PP_5259 – Transcriptional regulator, LysR family, Pseudomonas putida

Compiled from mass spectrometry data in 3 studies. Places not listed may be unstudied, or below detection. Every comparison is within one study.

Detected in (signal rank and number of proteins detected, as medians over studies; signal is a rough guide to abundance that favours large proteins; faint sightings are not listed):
cultured cells [rank 2000 of 3700 (1 study)]

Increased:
engineered Pseudomonas putida KT2440 strain grown in M9 minimal medium; L-malate added to D-alanine vs D-alanine alone: 5.3× (n=3)

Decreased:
Pseudomonas putida KT2440 engineered strain 2595; 48 h vs 8 h in deepwell plates: 3× (n=3)